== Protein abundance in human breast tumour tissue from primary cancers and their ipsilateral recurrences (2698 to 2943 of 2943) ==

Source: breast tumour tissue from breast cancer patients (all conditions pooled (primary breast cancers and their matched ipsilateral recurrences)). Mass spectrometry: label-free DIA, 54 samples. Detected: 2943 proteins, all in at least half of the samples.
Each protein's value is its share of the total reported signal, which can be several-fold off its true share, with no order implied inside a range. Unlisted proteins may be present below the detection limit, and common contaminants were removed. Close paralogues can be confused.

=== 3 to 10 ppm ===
symbol	protein_id	protein_name
AARS2	Q5JTZ9	Alanine--tRNA ligase, mitochondrial
ACSS2	Q9NR19	Acetyl-coenzyme A synthetase, cytoplasmic
AGAP3	Q96P47	Arf-GAP with GTPase, ANK repeat and PH domain-containing protein 3
AKT2	P31751	RAC-beta serine/threonine-protein kinase
ARFGEF1	Q9Y6D6	Brefeldin A-inhibited guanine nucleotide-exchange protein 1
ARMCX3	Q9UH62	Armadillo repeat-containing X-linked protein 3
ASMTL	O95671	Probable bifunctional dTTP/UTP pyrophosphatase/methyltransferase protein
B2M	P61769	Beta-2-microglobulin
B4GALT1	P15291	Beta-1,4-galactosyltransferase 1
BAZ1B	Q9UIG0	Tyrosine-protein kinase BAZ1B
BCL2	P10415	Apoptosis regulator Bcl-2
BRCC3	P46736	Lys-63-specific deubiquitinase BRCC36
BST1	Q10588	ADP-ribosyl cyclase/cyclic ADP-ribose hydrolase 2
BTD	P43251	Biotinidase
CDK5	Q00535	Cyclin-dependent kinase 5
CHD4	Q14839	Chromodomain-helicase-DNA-binding protein 4
CLTB	P09497	Clathrin light chain B
CYBB	P04839	NADPH oxidase 2
CYP20A1	Q6UW02	Cytochrome P450 20A1
DDX24	Q9GZR7	ATP-dependent RNA helicase DDX24
DDX56	Q9NY93	Probable ATP-dependent RNA helicase DDX56
DECR2	Q9NUI1	Peroxisomal 2,4-dienoyl-CoA reductase [(3E)-enoyl-CoA-producing]
DGKA	P23743	Diacylglycerol kinase alpha
DLGAP4	Q9Y2H0	Disks large-associated protein 4
DOCK10	Q96BY6	Dedicator of cytokinesis protein 10
DOCK7	Q96N67	Dedicator of cytokinesis protein 7
EGFR	P00533	Epidermal growth factor receptor
EIF3M	Q7L2H7	Eukaryotic translation initiation factor 3 subunit M
EIF4E2	O60573	Eukaryotic translation initiation factor 4E type 2
ELAC2	Q9BQ52	Zinc phosphodiesterase ELAC protein 2
ENPEP	Q07075	Glutamyl aminopeptidase
ENPP2	Q13822	Autotaxin
ERBIN	Q96RT1	Erbin
ERLIN1	O75477	Erlin-1
EXD2	Q9NVH0	Exonuclease 3'-5' domain-containing protein 2
FAM114A2	Q9NRY5	Protein FAM114A2
FNBP1	Q96RU3	Formin-binding protein 1
GALNT1	Q10472	Polypeptide N-acetylgalactosaminyltransferase 1
GOLPH3L	Q9H4A5	Golgi phosphoprotein 3-like
GPKOW	Q92917	G-patch domain and KOW motifs-containing protein
GTF3C5	Q9Y5Q8	General transcription factor 3C polypeptide 5
HMGA1	P17096	High mobility group protein HMG-I/HMG-Y
HMOX1	P09601	Heme oxygenase 1
IGHV3-15	A0A0B4J1V0	Immunoglobulin heavy variable 3-15
IKBKB	O14920	Inhibitor of nuclear factor kappa-B kinase subunit beta
INPP1	P49441	Inositol polyphosphate 1-phosphatase
INPP5D	Q92835	Phosphatidylinositol 3,4,5-trisphosphate 5-phosphatase 1
IRAK4	Q9NWZ3	Interleukin-1 receptor-associated kinase 4
KLC4	Q9NSK0	Kinesin light chain 4
LGALS8	O00214	Galectin-8
LPCAT1	Q8NF37	Lysophosphatidylcholine acyltransferase 1
LSM14B	Q9BX40	Protein LSM14 homolog B
MAN2C1	Q9NTJ4	Alpha-mannosidase 2C1
METAP2	P50579	Methionine aminopeptidase 2
METTL13	Q8N6R0	eEF1A lysine and N-terminal methyltransferase
MINDY1	Q8N5J2	Ubiquitin carboxyl-terminal hydrolase MINDY-1
MRPL24	Q96A35	Large ribosomal subunit protein uL24m
MRPS5	P82675	Small ribosomal subunit protein uS5m
MSI2	Q96DH6	RNA-binding protein Musashi homolog 2
MTA1	Q13330	Metastasis-associated protein MTA1
MTARC1	Q5VT66	Mitochondrial amidoxime-reducing component 1
MTM1	Q13496	Myotubularin
NAA50	Q9GZZ1	N-alpha-acetyltransferase 50
NCALD	P61601	Neurocalcin-delta
NELFCD	Q8IXH7	Negative elongation factor C/D
NFKBIE	O00221	NF-kappa-B inhibitor epsilon
NR2C2AP	Q86WQ0	Nuclear receptor 2C2-associated protein
NRBP1	Q9UHY1	Nuclear receptor-binding protein
NUDCD3	Q8IVD9	NudC domain-containing protein 3
NUP188	Q5SRE5	Nucleoporin NUP188
OPTN	Q96CV9	Optineurin
OSBPL3	Q9H4L5	Oxysterol-binding protein-related protein 3
OSBPL8	Q9BZF1	Oxysterol-binding protein-related protein 8
PAK1	Q13153	Serine/threonine-protein kinase PAK 1
PBRM1	Q86U86	Protein polybromo-1
PECAM1	P16284	Platelet endothelial cell adhesion molecule
PI4KA	P42356	Phosphatidylinositol 4-kinase alpha
PICK1	Q9NRD5	PRKCA-binding protein
PIK3R4	Q99570	Phosphoinositide 3-kinase regulatory subunit 4
PKN2	Q16513	Serine/threonine-protein kinase N2
PKP2	Q99959	Plakophilin-2
PKP4	Q99569	Plakophilin-4
PLCG2	P16885	1-phosphatidylinositol 4,5-bisphosphate phosphodiesterase gamma-2
PNKP	Q96T60	Bifunctional polynucleotide phosphatase/kinase
POGLUT1	Q8NBL1	Protein O-glucosyltransferase 1
POLD1	P28340	DNA polymerase delta catalytic subunit
POLD2	P49005	DNA polymerase delta subunit 2
PPP1R9B	Q96SB3	Neurabin-2
PPP2R5C	Q13362	Serine/threonine-protein phosphatase 2A 56 kDa regulatory subunit gamma isoform
PPP4R1	Q8TF05	Serine/threonine-protein phosphatase 4 regulatory subunit 1
PRKD2	Q9BZL6	Serine/threonine-protein kinase D2
PRRC2A	P48634	Protein PRRC2A
QPCTL	Q9NXS2	Glutaminyl-peptide cyclotransferase-like protein
RBBP5	Q15291	Retinoblastoma-binding protein 5
RHOC	P08134	Rho-related GTP-binding protein RhoC
RRM1	P23921	Ribonucleoside-diphosphate reductase large subunit
RRS1	Q15050	Ribosome biogenesis regulatory protein homolog
RUSF1	Q96GQ5	RUS family member 1
SELENOT	P62341	Thioredoxin reductase-like selenoprotein T
SENP3	Q9H4L4	Sentrin-specific protease 3
SLC67A1	Q96BI1	Solute carrier family 67 member A1
SPG21	Q9NZD8	Maspardin
SRBD1	Q8N5C6	S1 RNA-binding domain-containing protein 1
STAT5B	P51692	Signal transducer and activator of transcription 5B
STX16	O14662	Syntaxin-16
SUSD2	Q9UGT4	Sushi domain-containing protein 2
SYTL4	Q96C24	Synaptotagmin-like protein 4
TBC1D5	Q92609	TBC1 domain family member 5
TCF25	Q9BQ70	Ribosome quality control complex subunit TCF25
TMX3	Q96JJ7	Protein disulfide-isomerase TMX3
TNS2	Q63HR2	Tensin-2
TRIP10	Q15642	Cdc42-interacting protein 4
TRMT1	Q9NXH9	tRNA (guanine(26)-N(2))-dimethyltransferase
TRMT6	Q9UJA5	tRNA (adenine(58)-N(1))-methyltransferase non-catalytic subunit TRM6
TRRAP	Q9Y4A5	Transformation/transcription domain-associated protein
TUBGCP2	Q9BSJ2	Gamma-tubulin complex component 2
TUBGCP3	Q96CW5	Gamma-tubulin complex component 3
TXLNA	P40222	Alpha-taxilin
UBQLN4	Q9NRR5	Ubiquilin-4
UBXN6	Q9BZV1	UBX domain-containing protein 6
UNC93B1	Q9H1C4	Protein unc-93 homolog B1
UQCC1	Q9NVA1	Ubiquinol-cytochrome c reductase complex assembly factor 1
USP24	Q9UPU5	Ubiquitin carboxyl-terminal hydrolase 24
VAMP3	Q15836	Vesicle-associated membrane protein 3
VAV1	P15498	Proto-oncogene vav
WDR26	Q9H7D7	WD repeat-containing protein 26
YLPM1	P49750	YLP motif-containing protein 1
ZNFX1	Q9P2E3	NFX1-type zinc finger-containing protein 1
ZW10	O43264	Centromere/kinetochore protein zw10 homolog

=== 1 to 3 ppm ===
gene	protein_id	name
ABCB10	Q9NRK6	ATP-binding cassette sub-family B member 10, mitochondrial
ABR	Q12979	Active breakpoint cluster region-related protein
ACSF3	Q4G176	Malonate--CoA ligase ACSF3, mitochondrial
ADNP	Q9H2P0	Activity-dependent neuroprotector homeobox protein
AHCTF1	Q8WYP5	Protein ELYS
ANKRD28	O15084	Serine/threonine-protein phosphatase 6 regulatory ankyrin repeat subunit A
ARFGAP3	Q9NP61	ADP-ribosylation factor GTPase-activating protein 3
ARHGAP35	Q9NRY4	Rho GTPase-activating protein 35
ASPSCR1	Q9BZE9	Tether containing UBX domain for GLUT4
ATG9A	Q7Z3C6	Autophagy-related protein 9A
BABAM1	Q9NWV8	BRISC and BRCA1-A complex member 1
BCL2L13	Q9BXK5	Bcl-2-like protein 13
BCS1L	Q9Y276	Mitochondrial chaperone BCS1
BLOC1S3	Q6QNY0	Biogenesis of lysosome-related organelles complex 1 subunit 3
BLOC1S6	Q9UL45	Biogenesis of lysosome-related organelles complex 1 subunit 6
BPNT2	Q9NX62	Golgi-resident adenosine 3',5'-bisphosphate 3'-phosphatase
C8orf82	Q6P1X6	UPF0598 protein C8orf82
CCDC134	Q9H6E4	Coiled-coil domain-containing protein 134
CDC73	Q6P1J9	Parafibromin
CDH13	P55290	Cadherin-13
CDKN2AIP	Q9NXV6	CDKN2A-interacting protein
CETN2	P41208	Centrin-2
CHMP7	Q8WUX9	Charged multivesicular body protein 7
CLN5	O75503	Bis(monoacylglycero)phosphate synthase CLN5
COQ9	O75208	Ubiquinone biosynthesis protein COQ9, mitochondrial
DDX59	Q5T1V6	Probable ATP-dependent RNA helicase DDX59
DNMT1	P26358	DNA (cytosine-5)-methyltransferase 1
DOK3	Q7L591	Docking protein 3
DRAP1	Q14919	Dr1-associated corepressor
EARS2	Q5JPH6	Nondiscriminating glutamyl-tRNA synthetase EARS2, mitochondrial
EIF2S3	P41091	Eukaryotic translation initiation factor 2 subunit 3
EIF3J	O75822	Eukaryotic translation initiation factor 3 subunit J
ELP1	O95163	Elongator complex protein 1
EXOC6B	Q9Y2D4	Exocyst complex component 6B
FAM3C	Q92520	Protein FAM3C
FN3K	Q9H479	Fructosamine-3-kinase
FUCA2	Q9BTY2	Plasma alpha-L-fucosidase
FYCO1	Q9BQS8	FYVE and coiled-coil domain-containing protein 1
GABPA	Q06546	GA-binding protein alpha chain
GIPC1	O14908	PDZ domain-containing protein GIPC1
GPSM3	Q9Y4H4	G-protein-signaling modulator 3
GRAP2	O75791	GRB2-related adapter protein 2
GTF3C1	Q12789	General transcription factor 3C polypeptide 1
HECTD1	Q9ULT8	E3 ubiquitin-protein ligase HECTD1
HMBS	P08397	Porphobilinogen deaminase
HMCN1	Q96RW7	Hemicentin-1
IK	Q13123	Protein Red
INTS5	Q6P9B9	Integrator complex subunit 5
ITPR2	Q14571	Inositol 1,4,5-trisphosphate-gated calcium channel ITPR2
KIFAP3	Q92845	Kinesin-associated protein 3
LONP2	Q86WA8	Lon protease homolog 2, peroxisomal
LPGAT1	Q92604	Acyl-CoA:lysophosphatidylglycerol acyltransferase 1
LRCH4	O75427	Leucine-rich repeat and calponin homology domain-containing protein 4
LY75	O60449	Lymphocyte antigen 75
MED24	O75448	Mediator of RNA polymerase II transcription subunit 24
MPRIP	Q6WCQ1	Myosin phosphatase Rho-interacting protein
MRPL23	Q16540	Large ribosomal subunit protein uL23m
MRPL47	Q9HD33	Large ribosomal subunit protein uL29m
NEK7	Q8TDX7	Serine/threonine-protein kinase Nek7
NFU1	Q9UMS0	NFU1 iron-sulfur cluster scaffold homolog, mitochondrial
NOC4L	Q9BVI4	Nucleolar complex protein 4 homolog
NOL6	Q9H6R4	Nucleolar protein 6
NOP9	Q86U38	Nucleolar protein 9
OSBPL9	Q96SU4	Oxysterol-binding protein-related protein 9
PALD1	Q9ULE6	Paladin
PIGT	Q969N2	GPI-anchor transamidase component PIGT
PIR	O00625	Pirin
POP1	Q99575	Ribonucleases P/MRP protein subunit POP1
PPP6R2	O75170	Serine/threonine-protein phosphatase 6 regulatory subunit 2
PTPRS	Q13332	Receptor-type tyrosine-protein phosphatase S
RANBP9	Q96S59	Ran-binding protein 9
RBM15	Q96T37	RNA-binding protein 15
RBM3	P98179	RNA-binding protein 3
RBMXL1	Q96E39	RNA binding motif protein, X-linked-like-1
RFC4	P35249	Replication factor C subunit 4
RUFY3	Q7L099	Protein RUFY3
SCLY	Q96I15	Selenocysteine lyase
SELENOO	Q9BVL4	Protein adenylyltransferase SelO, mitochondrial
SLC25A40	Q8TBP6	Mitochondrial glutathione transporter SLC25A40
SLC27A3	Q5K4L6	Long-chain fatty acid transport protein 3
SLC2A10	O95528	Solute carrier family 2, facilitated glucose transporter member 10
SRA1	Q9HD15	Steroid receptor RNA activator 1
STK38	Q15208	Serine/threonine-protein kinase 38
STX5	Q13190	Syntaxin-5
STX8	Q9UNK0	Syntaxin-8
SYNPO	Q8N3V7	Synaptopodin
SYTL1	Q8IYJ3	Synaptotagmin-like protein 1
THOC2	Q8NI27	THO complex subunit 2
TMEM126A	Q9H061	Transmembrane protein 126A
TNS3	Q68CZ2	Tensin-3
TRAF2	Q12933	TNF receptor-associated factor 2
TRIM22	Q8IYM9	E3 ubiquitin-protein ligase TRIM22
TRIO	O75962	Triple functional domain protein
UBE2O	Q9C0C9	(E3-independent) E2 ubiquitin-conjugating enzyme
UBR5	O95071	E3 ubiquitin-protein ligase UBR5
USP8	P40818	Ubiquitin carboxyl-terminal hydrolase 8
VPS52	Q8N1B4	Vacuolar protein sorting-associated protein 52 homolog
VRK1	Q99986	Serine/threonine-protein kinase VRK1
WDR44	Q5JSH3	WD repeat-containing protein 44
ZCCHC8	Q6NZY4	Zinc finger CCHC domain-containing protein 8
ZZEF1	O43149	Zinc finger ZZ-type and EF-hand domain-containing protein 1

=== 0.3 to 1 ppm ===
gene	accession	description
BAG5	Q9UL15	BAG family molecular chaperone regulator 5
CAMSAP3	Q9P1Y5	Calmodulin-regulated spectrin-associated protein 3
DHX29	Q7Z478	ATP-dependent RNA helicase DHX29
EHBP1L1	Q8N3D4	EH domain-binding protein 1-like protein 1
GABARAPL2	P60520	Gamma-aminobutyric acid receptor-associated protein-like 2
HDAC2	Q92769	Histone deacetylase 2
LRCH3	Q96II8	DISP complex protein LRCH3
RNF31	Q96EP0	E3 ubiquitin-protein ligase RNF31
SDR39U1	Q9NRG7	Epimerase family protein SDR39U1
STK24	Q9Y6E0	Serine/threonine-protein kinase 24
TBC1D1	Q86TI0	TBC1 domain family member 1

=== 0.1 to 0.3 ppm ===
symbol	accession	description
HEATR5A	Q86XA9	HEAT repeat-containing protein 5A
KCMF1	Q9P0J7	E3 ubiquitin-protein ligase KCMF1
KIF13A	Q9H1H9	Kinesin-like protein KIF13A
LIMCH1	Q9UPQ0	LIM and calponin homology domains-containing protein 1
PHKB	Q93100	Phosphorylase b kinase regulatory subunit beta